# Liver lipids after 8 weeks of endurance treadmill training versus sedentary controls in male F344 rats

Adult male F344 rats trained on a treadmill five days a week for 8 weeks at about 70% of VO2max. Session length and intensity rose progressively up to 50 minutes. Sedentary controls of the same age were handled on a stationary treadmill. Liver lipids were measured by reversed-phase LC-MS in negative ion mode.

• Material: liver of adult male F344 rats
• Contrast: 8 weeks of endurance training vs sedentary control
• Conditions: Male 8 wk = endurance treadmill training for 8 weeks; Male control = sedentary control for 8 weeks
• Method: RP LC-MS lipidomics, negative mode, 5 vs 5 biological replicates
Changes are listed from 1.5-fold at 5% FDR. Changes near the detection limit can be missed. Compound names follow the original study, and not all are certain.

Of 144 compounds compared, 6 were higher and 2 lower in “Male 8 wk” than in “Male control”.

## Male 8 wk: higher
metabolite	factor	replicates agreeing	q
PC 14:0_18:1 or PC 16:0_16:1	1.9-fold	4/5	0.03
PC 14:0_18:2	1.7-fold	5/5	0.006
PE 16:0_18:3	1.6-fold	5/5	0.004
PE 16:0_20:5	1.6-fold	5/5	0.02
PE 17:0_18:2	1.6-fold	5/5	0.005
PC 16:0_18:3	1.5-fold	5/5	0.005

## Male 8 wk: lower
compound	factor	replicates agreeing	q
PI 18:0_22:5	1.6-fold	5/5	0.007
PI 18:0_22:6	1.6-fold	5/5	0.01

Species with shorter or more saturated chains paired with 16:1, 18:2, 18:3 or 20:5 are higher after training, while PI carrying 22:5 or 22:6 is lower. The shift builds gradually: it is faint after 1 and 2 weeks of training and partial at 4 weeks. The changes are modest.